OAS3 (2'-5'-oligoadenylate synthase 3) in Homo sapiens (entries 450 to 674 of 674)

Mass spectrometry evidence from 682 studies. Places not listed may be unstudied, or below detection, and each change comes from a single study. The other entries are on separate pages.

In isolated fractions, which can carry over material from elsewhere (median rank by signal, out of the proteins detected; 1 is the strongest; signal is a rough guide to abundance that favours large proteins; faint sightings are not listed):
• cerebral cortex, microvessels [no. 1300 of 6100 (1 study)]
• PC-3 cells, membranes [no. 1200 of 4600 (1 study)]
• fibroblasts, nucleus (Homo sapiens with Murine respirovirus) [no. 1700 of 6600 (1 study)]
• IMR-90 cells, insoluble fraction [no. 1900 of 7300 (1 study)]

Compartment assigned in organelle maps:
• ribosome [U2OS cells, THP-1 cells, CFBE41o- cells]

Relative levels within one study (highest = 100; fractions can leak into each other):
• upper aerodigestive tract cancer cell lines 100, central nervous system cancer cell lines 73, pleura cancer cell lines 72, kidney cancer cell lines 70, down to haematopoietic and lymphoid cancer cell lines 22
• HBMEC/ciB cells plasma membrane 100, HBMEC/ciB cells crude membranes 99, hCMEC/D3 cells plasma membrane 47, hCMEC/D3 cells crude membranes 45
• HCC70 cells 100, HCC1187 cells 85, BT-549 cells 71, HCC1937 cells 52, down to SK-BR-3 cells 23
• T47D cells 100, MCF7 cells 73, HCC38 cells 67, BT-20 cells 64, down to HCC1419 cells 29
• SUM185PE cells 100, MDA-MB-453 cells 100, MDA-MB-231 cells 68, HCC1937 cells 65, down to HCC2157 cells 35
• liver sinusoidal endothelial cells 100, Kupffer cells 48, hepatic stellate cells 18, hepatocytes 6
• RKO cells 100, HT-29 cells 54, induced pluripotent stem cells 18
• ML-2 cells 100, KG-1a cells 25, MM6 cells 22, HEL92.1.7 cells 10, down to SD-1 cells 1
• SK-MEL-3 cells 100, RPMI-7951 cells 40, A375 cells 22, SH-4 cells 20, down to SK-MEL-1 cells 10
• COG-LL-356h cells 100, CCRF-SB cells 90, TALL-104 cells 77, COG-LL-394h cells 64, down to HAL-01 cells 9
• COR-L24 cells 100, SU.86.86 cells 62, TT cells 47, KYSE-270 cells 18
• HUVEC 100, iPSC-derived endothelial cells 11
• stromal vascular fraction 100, white adipose tissue 57
• HCT116 cells 100, RPE1 cells 53, U2OS cells 24, HEK293T cells 7
• HuH-1 cells 100, HLF cells 91, SNU-387 cells 51, HLE cells 48, down to Hep3B cells 1
• A431 cells 100, NCI-H2030 cells 50, LPS141 cells 45, SK-MEL-2 cells 38, down to BLM cells 6
• U266 cells extracellular vesicles 100, H929 cells extracellular vesicles 4
• Panc 10.05 cells 100, SW1990 cells 31, AsPC-1 cells 27, HPAC cells 9, down to MIA PaCa-2 cells 1
• GAMG cells 100, RKO cells 57, A549 cells 55, Jurkat cells 24, down to K562 cells 3
• HuH-1 cells 100, HLF cells 90, SNU-387 cells 51, PH5CM-LTb1 cells 48, down to Hep3B cells 1
• GIN28 cells 100, GIN8 cells 75
• GIN28 cells membranes 100, GIN8 cells membranes 89

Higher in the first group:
• NS1 G184R vs NS1 G184 virus (dsRNA-binding mutant, F103/M106 background) [human A549 cells]: 1.6x (n=6)
• IFNα (500 U/ml, 16 h) vs no IFNα, in V5-EGFP expressing cells [human A549 cells expressing doxycycline-induced V5-tagged proteins]: 5.3x (n=3)
• interferon alpha (500 U/mL, 16 h) vs untreated, in eGFP-expressing cells [human A549 cells with doxycycline-induced expression of a V5-tagged protein]: 4.4x (n=3)
• wild-type IFN-beta 1x vs mock [human A549 lung epithelial cells carrying an ISG15-promoter Renilla reporter (AIR cells)]: 3.2x (n=3)
• wild-type IFN-beta 10x vs mock [human A549 lung epithelial cells carrying an ISG15-promoter Renilla reporter (AIR cells)]: 6.2x (n=3)
• IFN-beta deltaS13 1x vs mock [human A549 lung epithelial cells carrying an ISG15-promoter Renilla reporter (AIR cells)]: 5.3x (n=3)
• IFN-beta deltaS13 10x vs mock [human A549 lung epithelial cells carrying an ISG15-promoter Renilla reporter (AIR cells)]: 6.9x (n=3)
• IFN-beta deltaS13 vs wild-type IFN-beta, both at 1x dose [human A549 lung epithelial cells carrying an ISG15-promoter Renilla reporter (AIR cells)]: 1.7x (n=3)
• nsp15 H235A EndoU mutant vs wild-type SARS-CoV-2 (48 h) [human stem cell-derived lung alveolar type II epithelial cells]: 3.3x (n=3)
• nsp15 H235A EndoU mutant vs wild-type SARS-CoV-2 (72 h) [human stem cell-derived lung alveolar type II epithelial cells]: 4.7x (n=3)
• nsp15 K290A EndoU mutant vs wild-type SARS-CoV-2 (72 h) [human stem cell-derived lung alveolar type II epithelial cells]: 5.3x (n=3)
• interferon gamma vs untreated [cultured human aortic endothelial cells]: 4.9x (n=2)
• EBV infection (4 days) vs uninfected [primary B cells isolated from human peripheral blood and cultured]: 1.6x (n=3)
• EBV infection (7 days) vs uninfected [primary B cells isolated from human peripheral blood and cultured]: 2.1x (n=3)
• EBV infection (14 days) vs uninfected [primary B cells isolated from human peripheral blood and cultured]: 2x (n=3)
• EBV infection (28 days) vs uninfected [primary B cells isolated from human peripheral blood and cultured]: 1.7x (n=3)
• chronic granulomatous disease vs healthy [purified blood neutrophil granulocytes from humans]: 3.7x (n=5)
• interferon gamma vs untreated [cultured human brain endothelial cells]: 5.7x (n=3)
• triple-negative breast tumor vs matched adjacent non-tumor tissue [surgically resected breast tissue from patients with triple-negative breast cancer]: 2.8x (n=9)
• KIF3A knockdown vs control siRNA [human BT-12 atypical teratoid/rhabdoid tumor cells]: 3.4x (n=4)
• RS-35d (20 µM, 24 h) vs DMSO vehicle [human BxPC-3 pancreatic ductal adenocarcinoma cells]: quantified only in RS-35d (n=3)
• TNFa-mix vs untreated [human Caco-2 cells]: 11x (n=6)
• SARS-CoV-2 infection (24 h) vs mock [human Caco-2 cells]: 1.6x (n=3)
• SARS-CoV-2 infection (24 h) vs mock [human Calu-3 cells]: 1.5x (n=3)
• ancestral SARS-CoV-2 (3 days) vs UV-inactivated ancestral virus [human Calu-3 lung adenocarcinoma cells]: 2.9x (n=3)
• ancestral SARS-CoV-2 (3 days) vs not infected [human Calu-3 lung adenocarcinoma cells]: 2.9x (n=3)
• alpha variant SARS-CoV-2 (3 days) vs not infected [human Calu-3 lung adenocarcinoma cells]: 2.8x (n=3)
• ancestral SARS-CoV-2 (7 days) vs UV-inactivated ancestral virus [human Calu-3 lung adenocarcinoma cells]: 3.2x (n=3); this study has 2 more such comparisons
• interferon gamma vs untreated [cultured human cardiac endothelial cells]: 3.8x (n=3)
• 100 U interferon-beta vs vehicle at time point 7 [primary human CD4 T cells]: 4.2x (n=4)
• 1000 U interferon-beta vs vehicle at time point 7 [primary human CD4 T cells]: 4.3x (n=4)
• KIF3A knockdown vs control siRNA [human CHLA-266 atypical teratoid/rhabdoid tumor cells]: 1.9x (n=4)
• primary colorectal cancer tumour vs normal colon tissue [formalin-fixed paraffin-embedded tissue from colorectal cancer patients]: 6x (n=16)
• colorectal cancer tumor vs adjacent normal tissue [colon tissue from colorectal cancer patients]: 2.2x (n=45)
• colorectal cancer vs adenoma [colorectal carcinoma tissue vs colorectal adenoma tissue]: 1.6x (n=30)
• embryoid body differentiation vs undifferentiated stem cells [embryoid bodies differentiated from human HS980 embryonic stem cells vs human HS980 embryonic stem cells]: 2.7x (n=3)
• DRESS vs healthy skin [pan-cytokeratin-positive keratinocytes laser-microdissected from FFPE skin biopsies of people]: 5.3x (n=5)
• toxic epidermal necrolysis vs healthy skin [pan-cytokeratin-positive keratinocytes laser-microdissected from FFPE skin biopsies of people]: 7x (n=5)
• neoplastic parenchyma vs histologically healthy acinar parenchyma [microdissected parenchymal regions of pancreas from pancreatic ductal adenocarcinoma patients]: 1.7x (n=9)
• Sendai virus (8 h) vs uninfected [human fibroblast cells]: 1.5x (n=2)
• YRDC knockdown vs control knockdown, both in high threonine medium [human GSC456 glioblastoma stem cells]: 1.5x (n=4)
• IL-1β vs vehicle control [human HaCaT keratinocyte cell pellets]: 3.3x (n=5)
• HCMV infection (48 h) vs mock, in wild-type cells [human HFF-1 foreskin fibroblasts]: 67x (n=4)
• HCMV infection (72 h) vs mock, in wild-type cells [human HFF-1 foreskin fibroblasts]: 51x (n=4)
• HCMV infection (48 h) vs mock, in ZAP knockout cells [human HFF-1 foreskin fibroblasts]: 100x (n=4)
• HCMV infection (72 h) vs mock, in ZAP knockout cells [human HFF-1 foreskin fibroblasts]: 40x (n=4)
• venetoclax-azacitidine resistant subline vs parental [human HL-60 acute myeloid leukemia cells]: 2.6x (n=4)
• interferon gamma vs untreated [cultured human umbilical vein endothelial cells]: 4.1x (n=3)
• replicative senescent vs proliferative [NP-40-soluble fraction of human IMR90 lung fibroblasts]: 4.5x (n=4)
• lesional vs non-lesional skin of psoriasis patients [laser-microdissected inner epidermis (excluding stratum corneum) of human skin biopsies]: 2.3x (n=8)
• lesional psoriasis skin vs healthy control skin [laser-microdissected inner epidermis (excluding stratum corneum) of human skin biopsies]: 3.3x (n=8)
• JC polyomavirus infection (day 21) vs mock infection [small extracellular vesicles from the supernatant of human iPSC-derived astrocytes]: quantified only in JCPyV D21 (n=4)
• JC polyomavirus infection (day 28) vs mock infection [small extracellular vesicles from the supernatant of human iPSC-derived astrocytes]: quantified only in JCPyV D28 (n=4)
• TNFα and IL-1β stimulation (14 days) vs unstimulated [small extracellular vesicles from the supernatant of human iPSC-derived astrocytes]: quantified only in TNFα+IL-1β D14 (n=5)
• pro-fibrotic conditions (no bFGF, higher seeding density) vs control (bFGF) [decellularized extracellular matrix deposited by iPSC-derived cardiac fibroblasts]: 3.8x (n=3)
• day 17 of differentiation vs day 0 [human induced pluripotent stem cells differentiated into keratinocytes in culture]: 9.6x (n=5)
• passage 0 vs day 17 of differentiation [human induced pluripotent stem cells differentiated into keratinocytes in culture]: 6.7x (n=5)
• IFNγ plus LPS (48 h) vs untreated [macrophages differentiated from human induced pluripotent stem cells]: 1.7x (n=3)
• IFNγ plus LPS vs IL-4 (48 h) [macrophages differentiated from human induced pluripotent stem cells]: 1.7x (n=3)
• LPS (24 h) vs unstimulated [human iPSC-derived macrophages (KOLF2 line) differentiated in culture]: 1.9x (n=3)
• day 21 of differentiation vs day 0 iPSCs [human Ff-I01 iPSCs differentiated into hepatocyte-like cells in 2D culture]: 22x (n=3)
• CTL019 CAR-T cells (3 days) vs no CAR-T cells, non-targeting control [human JeKo-1 mantle cell lymphoma cells with CRISPR activation]: 6.3x (n=3)
• differentiation day 3 (72 h) vs proliferating myoblasts (day -1) [immortalized human KM155C25 skeletal muscle satellite cells]: 1.4x (n=3)
• differentiation day 4 (96 h) vs proliferating myoblasts (day -1) [immortalized human KM155C25 skeletal muscle satellite cells]: 1.9x (n=3)
• lymphocyte-rich hepatocellular carcinoma vs adjacent normal tissue [formalin-fixed paraffin-embedded liver tissue from patients with hepatocellular carcinoma]: 2x (n=13)
• CDS2 knockout vs control sgRNA [human MCF7 breast cancer cells]: 4.4x (n=4)
• IFNγ (250 U/ml, 48 h) vs untreated [human MD55A3 melanoma cells]: 7.7x (n=2)
• palbociclib (7 days) vs DMSO, in serum-containing medium [human MDA-MB-231 breast cancer cells]: 1.4x (n=2)
• M1 polarization (LPS + IFN-gamma) vs M2 polarization (IL-4 + IL-13) [in vitro polarized macrophages derived from blood monocytes of healthy donors]: 3.7x (n=3)
• SARS-CoV-2 infection (72 h) vs mock infection [primary human nasal epithelial cells differentiated at air-liquid interface]: 2.5x (n=6)
• IFN-γ (24 h) vs no IFN-γ, both with negative control siRNA [human NCI-H1944 lung adenocarcinoma cells]: 1.5x (n=3)
• IFN-γ (48 h) vs no IFN-γ, both with negative control siRNA [human NCI-H1944 lung adenocarcinoma cells]: 1.6x (n=3)
• IFN-γ (24 h) vs no IFN-γ, both with PTP4A1 siRNA [human NCI-H1944 lung adenocarcinoma cells]: 1.5x (n=3)
• IFN-γ (48 h) vs no IFN-γ, both with PTP4A1 siRNA [human NCI-H1944 lung adenocarcinoma cells]: 1.5x (n=3)
• sickle cell disease vs healthy [purified blood neutrophils from humans]: 15x (n=4)
• severe COVID-19 vs healthy [cytosol of blood neutrophils from people]: quantified only in severe COVID-19 (n=4)
• HPV8 E7 expression vs empty vector [human N/TERT keratinocytes grown on fibronectin-coated dishes for 96 h]: 2.3x (n=6)
• DOT1L inhibitor vs DMSO [human OCI-Ly8 diffuse large B cell lymphoma cells]: 1.9x (n=4)
• DOT1L inhibitor plus EZH2 inhibitor vs DMSO [human OCI-Ly8 diffuse large B cell lymphoma cells]: 3.5x (n=4)
• 500 nM brequinar (7 days) vs DMSO [human PaTu-8902 pancreatic cancer cells]: 2.7x (n=3)
• 5 uM brequinar (7 days) vs DMSO [human PaTu-8902 pancreatic cancer cells]: 1.7x (n=3)
• PC3 prostate cancer cells vs benign RWPE-1 cells, both in MEM [human PC3 prostate cancer cells vs human RWPE-1 benign prostate epithelial cells]: 8.7x (n=3)
• signet ring carcinoma cells vs non-cancerous epithelial cells [laser-microdissected cells from formalin-fixed prostate tissue of a patient with signet ring cell carcinoma]: 3.8x (n=3)
• day 3 vs day 0 of neuronal induction, 2D culture [human ReNcell neural stem cells differentiated into neurons]: 1.6x (n=2)
• day 8 vs day 0 of neuronal induction, 2D culture [human ReNcell neural stem cells differentiated into neurons]: 2.2x (n=2)
• day 18 vs day 0 of neuronal induction, 2D culture [human ReNcell neural stem cells differentiated into neurons]: 2.4x (n=2)
• day 8 vs day 0 of neuronal induction, 3D culture [human ReNcell neural stem cells differentiated into neurons]: 2.8x (n=2)
• day 18 vs day 0 of neuronal induction, 3D culture [human ReNcell neural stem cells differentiated into neurons]: 2.2x (n=2)
• 48 h after enzymatic dissociation vs undissociated monolayer [human induced pluripotent stem cell-derived retinal pigment epithelium monolayers]: 1.4x (n=3)
• 10 µM TCBPA vs DMSO (8 days) [in vitro differentiated human SGBS adipocytes]: 1.5x (n=4)
• 2 days after wounding vs 1 day after wounding [full-thickness skin biopsies from leg wounds of healthy older adults]: 2.1x (n=14)
• 7 days after wounding vs 1 day after wounding [full-thickness skin biopsies from leg wounds of healthy older adults]: 1.8x (n=14)
• Japanese encephalitis virus infection vs mock [human SK-N-SH neuroblastoma cells]: 7.5x (n=3)
• West Nile virus infection vs mock [human SK-N-SH neuroblastoma cells]: 3.3x (n=3)
• 500 nM decitabine vs untreated [human SKOV3-IP1 ovarian cancer cells]: 2.2x (n=3)
• IFNγ priming vs no priming, both infected with EPEC-0 for 2 h [human SNU-C5 colorectal cancer cells]: 1.7x (n=2)
• IFNγ priming vs no priming, both infected with EPEC-1 for 2 h [human SNU-C5 colorectal cancer cells]: 1.8x (n=2)
• SW620 vs SW480 cells [human SW620 colorectal adenocarcinoma cells vs human SW480 colorectal adenocarcinoma cells]: 2x (n=3)
• chronic vs acute stimulation at day 8 [in vitro stimulated primary human T cells]: 2.2x (n=3)
• LPS (100 ng/ml, 24 h) vs untreated [human THP-1 monocytic cells]: 16x (n=3)
• Semliki Forest virus infection vs mock [human THP-1 cells]: 18x (n=4)
• interferon alpha (10 ng/mL, 16 h) vs untreated [human THP-1 monocytic cells]: 4.3x (n=3)
• LPS (100 ng/ml, 8 h) vs unstimulated [PMA-differentiated human THP-1 cells expressing dCas9-KRAB (CRISPRi)]: 1.9x (n=6)
• 40 nM bis-HTE-dd-cGAMP for 18 h vs untreated [human THP-1 monocytic cells]: 5.8x (n=4)
• LPS + IFNγ (48 h) vs PBS control [PMA-differentiated human THP-1 macrophages]: 6.9x (n=4)
• PMA-differentiated M0 macrophages vs undifferentiated THP-1 monocytes [PMA-differentiated human THP-1 macrophages vs human THP-1 cells]: 2.5x (n=3)
• M1-like polarization (IFN-gamma + LPS) vs M0 macrophages [PMA-differentiated human THP-1 macrophages]: 2.2x (n=3)
• tRNALeu(TAA) transfection vs no tRNA, both with 100 nM camptothecin [human TOV-112D ovarian cancer cells treated with transfection reagent]: 8x (n=3)
• BAP1 overexpression vs control [trophoblast organoids derived from human trophoblast stem cells]: quantified only in Organoid BAP1-OE (n=3)
• prostratin vs untreated [human U1 promonocytic cells latently infected with HIV-1]: 1.5x (n=3)
• DON plus prostratin vs untreated [human U1 promonocytic cells latently infected with HIV-1]: 1.5x (n=3)
• temozolomide for 6 days vs untreated [human U251 glioblastoma cells under continuous temozolomide treatment]: 1.5x (n=5)
• U266 EVs vs MM.1s EVs [extracellular vesicles from human U266 multiple myeloma cells vs extracellular vesicles from human MM.1s multiple myeloma cells]: quantified only in U266 EVs (n=3)
• DON vs untreated [human U937 promonocytic cells]: 1.3x (n=3)
• DON plus prostratin vs untreated [human U937 promonocytic cells]: 1.3x (n=3)

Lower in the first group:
• 22Rv1 prostate cancer cells vs benign RWPE-1 cells, both in MEM [human 22Rv1 prostate cancer cells vs human RWPE-1 benign prostate epithelial cells]: 5.1x (n=3)
• dBET6-resistant vs parental [human A1847 ovarian cancer cells]: quantified only in parental (n=4)
• thalidomide-degrader-resistant vs parental [human A1847 ovarian cancer cells]: quantified only in parental (n=4)
• RTCB knockout vs non-targeting control, both pre-treated with interferon alpha [human A549 lung adenocarcinoma cells pre-treated with interferon alpha]: 1.6x (n=4)
• hESC-macrophage engraftment vs no macrophages, day 3 [engineered cardiac microtissues from human embryonic stem cell-derived cardiomyocytes and fibroblasts]: 1.5x (n=7)
• TWS119 (7 µmol/L) vs DMSO [chronically stimulated human primary CD8+ T cells expanded in culture]: 2.2x (n=3)
• UVA irradiation (7 days) vs unirradiated [primary normal human epidermal keratinocytes (NHEK) expanded in culture]: 1.7x (n=3)
• hydrocortisone (2.75 µM, 48 h) vs vehicle [human H1944 lung adenocarcinoma cells grown after hormone deprivation]: 3.1x (n=3)
• TM9SF2 knockdown vs non-targeting shRNA control [human H460 lung cancer cells]: 1.8x (n=3)
• 14 days on 3D PDMS scaffolds vs day 0 [CD34-positive hematopoietic stem cells from mobilized peripheral blood of healthy donors, expanded in vitro]: 2.1x (n=4)
• PNPLA3-I148M vs wild-type PNPLA3 [human Hep3B hepatoma cells with endogenous PNPLA3 (HiBiT-tagged)]: 1.9x (n=8)
• testosterone, follistatin and myokine cocktail combined vs untreated [human embryonic stem cell-derived skeletal muscle myotubes (GENEA016 line) differentiated in culture]: 1.7x (n=3)
• follistatin vs untreated [human embryonic stem cell-derived skeletal muscle myotubes (GENEA016 line) differentiated in culture]: 1.9x (n=3)
• replicative senescent vs proliferative [NP-40-insoluble fraction of human IMR90 lung fibroblasts]: 2x (n=4)
• replicative senescent vs proliferative, both ATP-supplemented [NP-40-insoluble fraction of human IMR90 lung fibroblasts]: 2.2x (n=4)
• replicative senescent vs proliferative [total lysate of human IMR90 lung fibroblasts]: 2.1x (n=4)
• Inflachromene (5 days) vs untreated [proliferative early-passage human IMR90 lung fibroblasts]: 4.3x (n=3)
• DMAG-17 (3 days) vs untreated [proliferative early-passage human IMR90 lung fibroblasts]: 1.7x (n=3)
• replicative senescence vs proliferative cells [human IMR90 lung fibroblasts]: 1.7x (n=4)
• replicative senescence vs proliferative [human IMR90 lung fibroblasts]: 1.7x (n=4)
• replicative senescence vs proliferative, both treated with 8 uM Bortezomib for 4 h [human IMR90 lung fibroblasts]: 1.6x (n=4)
• iPSC 201B7 vs parental dermal fibroblasts [human induced pluripotent stem cells 201B7 vs human dermal fibroblasts HDF1388 in culture]: 3.1x (n=3)
• day 3 of neuronal differentiation vs undifferentiated iPSCs [human KOLF2.1J iPSCs differentiated into neurons in culture]: 1.9x (n=5)
• chronic BRAF-inhibitor resistant vs parental, both DMSO-treated [human K029A melanoma cells]: 1.7x (n=3)
• 10 nM R1881 vs ethanol vehicle [human LNCaP cells grown in charcoal-stripped serum medium]: 2x (n=3)
• classical Hodgkin lymphoma cells vs germinal centre B cells [laser-microdissected cells from FFPE lymph node tissue of a patient with composite lymphoma]: 2.6x (n=4, technical repeats)
• classical Hodgkin lymphoma cells vs small lymphocytic lymphoma cells [laser-microdissected cells from FFPE lymph node tissue of a patient with composite lymphoma]: 2.5x (n=4, technical repeats)
• M2a vs M1 polarization, both in 2D culture [human macrophages cultured on type I collagen]: 7.1x (n=2)
• M2a vs M1 polarization, both in 3D collagen gel [human macrophages cultured on type I collagen]: 13x (n=2)
• co-culture with MDA-MB-231 cells (24 h, Transwell) vs culture alone [human MCF7 breast cancer cells]: 1.3x (n=3)
• long-term estrogen-deprived (LTED) vs parental, both serum-starved and unstimulated [human MCF7 breast cancer cells]: 4.6x (n=3)
• tamoxifen-resistant (TAMR) vs parental, both serum-starved and unstimulated [human MCF7 breast cancer cells]: 3.2x (n=3)
• long-term estrogen-deprived (LTED) cells in their own estrogen-free medium vs parental cells in normal medium [human MCF7 breast cancer cells]: 5.7x (n=3)
• tamoxifen-resistant (TAMR) cells with 4-hydroxytamoxifen vs parental cells in normal medium [human MCF7 breast cancer cells]: 3.3x (n=3)
• long-term estrogen deprivation vs parental regular medium [human MCF7 breast cancer cells]: 4.4x (n=3)
• M2a (M-CSF, then IL-4 and IL-13) vs M1 (GM-CSF, then LPS and IFN-γ) [primary human monocyte-derived macrophages differentiated in vitro from blood CD14+ monocytes]: 120x (n=4)
• M2c (M-CSF, then IL-10) vs M1 (GM-CSF, then LPS and IFN-γ) [primary human monocyte-derived macrophages differentiated in vitro from blood CD14+ monocytes]: 110x (n=4)
• doxycycline-induced CDS2 knockout vs DMSO vehicle [human OMM2.5 uveal melanoma cells expressing Cas9 with a doxycycline-inducible CDS2 sgRNA]: 1.5x (n=3)
• β-boswellic acid (50 µM, 48 h) vs untreated [human PC-3 prostate cancer cells]: 1.7x (n=3)
• STAU1 knockdown vs control [human RD embryonal rhabdomyosarcoma cells]: 4.8x (n=3)
• abrocitinib 4 weeks vs before treatment, lesional skin [skin tape strips from adults with moderate-to-severe atopic dermatitis, abrocitinib arm]: 1.5x (n=11)
• MZ1-resistant vs parental [human SUM159 breast cancer cells]: 2.7x (n=4)
• GPX1 shRNA knockdown vs non-targeting control shRNA [human T-5H-FC#1 myxoid liposarcoma model cells transduced with lentiviral shRNA, grown as adherent monolayer cultures]: 2.7x (n=3)
• EL133 vs DMSO [human U2OS cells]: 1.6x (n=4)
• TBXT-inhibiting DARPin D4 vs control DARPin E3_5, both with non-targeting sgRNA [human UM-Chor1 chordoma cells expressing Cas9]: 4.4x (n=3)
• TBXT-inhibiting DARPin D4 vs control DARPin E3_5, both with IGFBP3 knockout [human UM-Chor1 chordoma cells expressing Cas9]: 2.5x (n=3)
• TA shRNA knockdown vs no knockdown, both with doxycycline for 9 days [human WaGa Merkel cell carcinoma cells]: 1.6x (n=3)
• TA shRNA knockdown vs wild type (10 days) [human WaGa Merkel cell carcinoma cells]: 2x (n=3)

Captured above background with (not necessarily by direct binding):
• NCAP-GFP-His pull-down vs GFP-His alone, both untreated [anti-His pull-downs from human A549 lung carcinoma cells transfected with GFP-His-tagged constructs]: 2.2x (n=3)
• ADAR1 p150 wild-type bait vs GFP control bait, interferon treated [tagged-bait pull-downs from human Flp-In T-REx 293 cells]: quantified only in p150 WT IFN (n=3)
• RNA1.2 sense probe vs antisense probe [lncRNA RAP-MS pull-downs from human foreskin fibroblasts lytically infected with HCMV Toledo]: quantified only in RNA1.2 sense (n=2)
• RNA4.9 sense probe vs antisense probe [lncRNA RAP-MS pull-downs from human foreskin fibroblasts lytically infected with HCMV Toledo]: quantified only in RNA4.9 sense (n=2)
• GFP-NRBP1 pull-down vs wild-type cells (no GFP), both treated with 0.5 M sorbitol for 30 min [anti-GFP pull-downs from human HEK293 cells]: quantified only in GFP-NRBP1 sorbitol (n=5, technical repeats)
• AFG3L2-His pull-down vs cells without His-tagged bait [anti-His pull-downs from human HEK293T Flp-In T-REx cells after DSP cross-linking and digitonin lysis]: 5.5x (n=4)
• AFG3L2 E408Q-His pull-down vs cells without His-tagged bait [anti-His pull-downs from human HEK293T Flp-In T-REx cells after DSP cross-linking and digitonin lysis]: 3.4x (n=4)
• PRICKLE2 miniTurboID vs miniTurboID alone [streptavidin pull-downs of biotinylated proteins from human HEK293 T-REx cells expressing miniTurboID-V5]: quantified only in PRICKLE2 bait (n=5)
• PRICKLE3 miniTurboID vs miniTurboID alone [streptavidin pull-downs of biotinylated proteins from human HEK293 T-REx cells expressing miniTurboID-V5]: quantified only in PRICKLE3 bait (n=5)
• EV RNA-tagged pull-down vs control, 3 h co-incubation [RNA-binding protein pull-downs from human Jurkat T cells co-incubated with EVs from RBE cells]: 6.6x (n=3)
• EV RNA-tagged pull-down vs control, 5 h co-incubation [RNA-binding protein pull-downs from human Jurkat T cells co-incubated with EVs from RBE cells]: 6.1x (n=3)
• EVI1 IP vs IgG IP, in 4x PLASS control cells [anti-EVI1 immunoprecipitates from nuclear lysates of human MUTZ3 cells vs IgG control immunoprecipitates from nuclear lysates of human MUTZ3 cells]: quantified only in EVI1 IP PLASS (n=3)
• 673A-Ald probe pull-down vs DMSO no-probe control [streptavidin pull-downs from human cells with doxycycline-induced NRAS Q61R expression after 14 days of senescence induction]: 2.7x (n=4)
• endocytosed biotinylated capture vs control capture, hypoxia [streptavidin pull-downs from patient-derived glioblastoma culture U3047MG]: 3.4x (n=3)
• Env BioID vs negative control [BioID proximity-labelled proteins from human T-REx HEK293 cells]: 9.4x (n=4)
• YFP-PML pull-down vs wild-type control pull-down, both untreated [anti-GFP nanobody pull-downs from nuclear extracts of human U2OS cells]: quantified only in YFP-PML untreated (n=4)
• YFP-PML pull-down vs wild-type control pull-down, both treated with 1 uM arsenic for 2 h [anti-GFP nanobody pull-downs from nuclear extracts of human U2OS cells]: quantified only in YFP-PML arsenic (n=4)
• G3BP1-APEX vs NES-APEX pull-down, both with QUMA-1 and arsenate stress [streptavidin pull-downs of APEX-biotinylated proteins from tetracycline-induced human U2OS cells under sodium arsenate stress]: 3.4x (n=4)

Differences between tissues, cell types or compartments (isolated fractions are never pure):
• late vs early endosomes, infected without amphotericin B [Homo sapiens A549 cells]: 1.8x lower (n=3)
• nucleus vs cytosol, resting cells [Homo sapiens CD4+ T cells]: 2.5x lower (n=3)
• membrane/organelle fraction vs cytosol, resting cells [Homo sapiens CD4+ T cells]: 2.1x lower (n=3)
• isolated cerebral vessels vs bulk cortical tissue [cortical brain tissue of healthy adult humans]: 4x higher (n=4)
• foreskin fibroblasts vs HS980 embryonic stem cells [Homo sapiens]: 3.2x higher (n=3)
• HBMEC/ciB vs hCMEC/D3 plasma membrane [Homo sapiens plasma membrane]: 2.1x higher (n=3)
• immortalized HCMEC/D3 cells vs primary HBMVEC [Homo sapiens]: 2.3x higher (n=3)
• HT-29 cells vs iPSCs [Homo sapiens]: 3x higher (n=3)
• liver sinusoidal endothelial cells vs hepatocytes [Homo sapiens]: 12x higher (n=3)
• MoVes vs small EVs [extracellular vesicles from human MDA-MB-231 breast cancer cells]: 2x lower (n=3)
• RKO cells vs iPSCs [Homo sapiens]: 5.4x higher (n=3)
• SCC-25 cells vs HSC-6 cells [Homo sapiens]: 4.2x higher (n=3)
• whole adipose tissue vs stromal vascular fraction [Homo sapiens]: 1.7x lower (n=7)

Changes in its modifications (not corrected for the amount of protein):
• K1033 GlyGly(K) remnant of ubiquitin and ISG15 conjugation (Q9Y6K5): ISG15 knockdown vs control [lipid droplets isolated from oleic acid-treated, Mycobacterium tuberculosis-infected human THP-1 macrophages]: quantified only in Control (n=3)
• K458 GlyGly(K) remnant of ubiquitin and ISG15 conjugation (Q9Y6K5): ISG15 knockdown vs control [lipid droplets isolated from oleic acid-treated, Mycobacterium tuberculosis-infected human THP-1 macrophages]: 3.6x lower (n=3)
• K807 GlyGly(K) remnant of ubiquitin and ISG15 conjugation (Q9Y6K5): ISG15 knockdown vs control [lipid droplets isolated from oleic acid-treated, Mycobacterium tuberculosis-infected human THP-1 macrophages]: 1.7x lower (n=3)
• S385 phosphorylation (Q9Y6K5): 10% serum (10 min) vs untreated [human cardiac myocytes (HCM) in culture]: 31x lower (n=4)